# Polar metabolites in mock-infected human A549 lung epithelial cells (HILIC, negative mode)

Human A549 lung adenocarcinoma cells were mock-infected with medium alone and kept for four days at 33 °C as controls for Rickettsia parkeri infection. Methanol extracts were analysed by hydrophilic interaction chromatography with negative-mode mass spectrometry, which favours acids, sugar phosphates and nucleotides.

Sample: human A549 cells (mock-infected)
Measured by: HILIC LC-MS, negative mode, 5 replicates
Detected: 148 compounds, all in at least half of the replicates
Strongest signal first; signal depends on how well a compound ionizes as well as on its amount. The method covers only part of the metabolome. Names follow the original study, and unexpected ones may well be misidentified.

rank	name
1	Lactic acid
2	Succinic acid
3	Glutamic acid
4	Glutathione
5	UDP-N-acetylglucosamine
6	Glucose 1-phosphate
7	UDP-glucuronic acid
8	UDP-glucose
9	Hypoxanthine
10	Phosphoenolpyruvic acid
11	Dihydroxyacetone phosphate
12	Pantothenic acid
13	Glutamine
14	Aspartic acid
15	Threonine
16	Uridine
17	Cysteinylglycine
18	Citric acid
19	Inosine
20	Glutathione disulfide
21	UMP
22	2-Phosphoglyceric acid
23	16-Hydroxyhexadecanoic acid
24	NAD+
25	Xanthine
26	N-Acetylalanine
27	Arginine
28	Glucose 6-phosphate
29	Ribulose 5-phosphate
30	Glycerol phosphate
31	Fructose 1,6-bisphosphate
32	AMP
33	Leucyl-Leucine
34	Gluconic acid
35	Serine
36	Val-Leu
37	Histidine
38	N-Acetylneuraminic acid
39	Val-Asp
40	N-Acetyllactosamine
41	S-Lactoylglutathione
42	Valyl-Threonine
43	N-Acetylgalactosaminitol
44	Val-Ser
45	ADP-ribose
46	Uracil
47	Ser-Val
48	Val-Glu
49	Val-Ile
50	4-Hydroxyphenyllactic acid
51	Fructose 1-phosphate
52	Cysteine-glutathione disulfide
53	Fructose
54	N-Acetylaspartylglutamic acid
55	Alanyl-Glutamic acid
56	N-Acetylmethionine
57	Alanine
58	NADP+
59	Arabinonic acid
60	Pro-Asp
61	Allantoin
62	UDP-xylose
63	Ribose 5-phosphate
64	Ala-Pro
65	Hypotaurine
66	GMP
67	Val-Phe
68	Gly-Lys
69	Guanine
70	Malic acid
71	Glu-Lys
72	N-Formylmethionine
73	ADP
74	Pro-Ser
75	Isoleucyl-Phenylalanine
76	Valyl-Asparagine
77	FAD
78	Cystathionine
79	Ala-Ala
80	Ile-Gln
81	Tyr-Thr
82	Pro-Glu
83	Asp-Asp
84	Cyclic ADP-ribose
85	CMP
86	Glycyl-Valine
87	2-Keto-gulonic acid
88	Guanosine
89	Leu-Asn
90	Val-Gln
91	Threonyl-Proline
92	Erythrose 4-phosphate
93	Glu-Tyr
94	NADH
95	Dimethylarginine
96	Taurine
97	Tyr-Asp
98	Glu-Thr
99	S-Adenosylhomocysteine
100	Val-Lys
101	Trehalose
102	GDP-fucose
103	Coenzyme A
104	Valyl-Valine
105	Glu-Pro
106	Alanyl-lysine
107	Ala-Thr
108	Phe-Tyr
109	Thr-Ala
110	N-Acetylhistidine
111	Adenosine
112	IMP
113	gamma-Glutamylglutamic acid
114	Leu-Gln
115	Aspartyl-Leucine
116	Gly-Gly
117	3'-Sialyllactose
118	Arg-Leu
119	Ala-Asp
120	Phe-Gly-Gly
121	Tyr-Leu
122	Leu-Ser
123	Tyr-Gln
124	Asp-Lys
125	Gly-Glu
126	Ile-Asn
127	Glyceric acid
128	N-Acetylaspartic acid
129	Valyl-Glycine
130	Carnosine
131	Thr-Lys
132	GDP-mannose
133	Asp-Glu
134	Ser-Tyr
135	Thr-Glu
136	2-Hydroxyquinoline
137	Phe-Val
138	4-Pyridoxic acid
139	Leu-Lys
140	Pseudouridine
141	Glu-Gln
142	Met-Asp
143	Phe-Phe
144	Isoleucine
145	gamma-Glutamylcysteine
146	N6-Acetyllysine
147	Cystine
148	Met-Glu

Lactate is the leading signal, as expected for glycolytic cultured cancer cells, followed by succinate, glutamate and glutathione. Nucleotide sugars such as UDP-N-acetylglucosamine, UDP-glucuronic acid and UDP-glucose rank high, along with glycolytic intermediates including phosphoenolpyruvate and dihydroxyacetone phosphate.